Small polar metabolites in raw globe tomato fruit (Solanum lycopersicum)

Globe tomatoes from grocery stores were washed, chopped, freeze-dried, ground and profiled by liquid chromatography–mass spectrometry in positive ion mode. This method targets small hydrophilic compounds such as amino acids, amines, vitamins and nucleotides.

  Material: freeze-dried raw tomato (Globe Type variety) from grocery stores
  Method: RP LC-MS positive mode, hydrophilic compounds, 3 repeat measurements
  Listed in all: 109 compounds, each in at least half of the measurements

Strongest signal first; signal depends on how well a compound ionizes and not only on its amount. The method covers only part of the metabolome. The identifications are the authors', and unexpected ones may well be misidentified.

Rank	Name
1	Glutamic acid
2	Glutamine
3	Aspartic acid
4	Phenylalanine
5	Choline
6	Trigonelline
7	Asparagine
8	Phosphocholine
9	Leucine
10	Proline
11	Alanine
12	Isoleucine
13	Threonine
14	Ascorbic acid
15	Phosphate
16	Lysine
17	Adenosine
18	AMP
19	Serine
20	Methionine
21	Tryptophan
22	S-Methylmethionine
23	Serotonin
24	Glycerophosphocholine
25	Cytidine
26	Tyrosine
27	Nicotianamine
28	N-Acetylglucosamine or N-Acetylgalactosamine
29	beta-Alanine
30	N6,N6,N6-Trimethyllysine
31	Glutathione
32	N6,N6-Dimethyllysine
33	Cysteine
34	NMN
35	Nicotinic acid riboside
36	Citrulline
37	Pyridoxamine
38	Putrescine
39	Glycerol 3-phosphate
40	N-Acetylputrescine
41	S-Carboxymethylcysteine
42	Pyridoxine
43	Phenethylamine
44	Tryptamine
45	3'-CMP
46	Glycerophosphoethanolamine
47	N-Monomethylarginine
48	5'-Methylthioadenosine
49	Glycine
50	S-Adenosylmethionine
51	Histamine
52	5'-GMP
53	Feruloylputrescine
54	1-Methyladenosine
55	Hypotaurine
56	2-Pyrrolidinone
57	Imidazolelactic acid
58	Glutamic acid gamma-methyl ester
59	Hydroxyproline
60	Homoserine lactone
61	Tyramine
62	1-Methyladenine
63	Nicotinic acid
64	CMP
65	Methionine sulfoxide
66	5-Aminovaleric acid
67	Phosphothreonine
68	3-Phosphoglyceric acid
69	N,N,N-Trimethyl-alanylproline betaine
70	5-Methylthioribose
71	N6-Methyllysine
72	Ornithine
73	5-Methylcytidine
74	N-Acetylserine
75	N1-Acetylspermidine or N8-Acetylspermidine
76	Nicotinamide
77	Cysteinylglycine
78	Guanine
79	4-Guanidinobutanoic acid
80	Benzoyl-O-glucose
81	S-Methylcysteine
82	Valylglycine
83	Spermidine
84	Leucylglycine
85	Dimethylethanolamine
86	N2,N2-Dimethylguanosine
87	Thioproline
88	Imidazoleacetic acid
89	Cysteine-glutathione disulfide
90	Glutathione disulfide
91	Saccharopine
92	N-Carbamoylputrescine
93	Valylleucine
94	Glycerophosphoserine (tentative)
95	Oxindolylalanine
96	Pyridoxal
97	Sedoheptulose 7-phosphate
98	Hydroxymethylpyrimidine
99	Thiamine
100	Valylglutamine
101	Kynurenine
102	Alanylleucine
103	Cytosine
104	Phe-Gly
105	Methionine sulfone
106	2'-Deoxyadenosine
107	Glycylleucine
108	Phe-Ala
109	Glycylvaline

Free glutamic acid stands well ahead of everything else, matching its known role as the source of tomato's savoury (umami) taste, with glutamine second. Serotonin and tryptamine, indoleamines reported in tomato fruit, are also detected.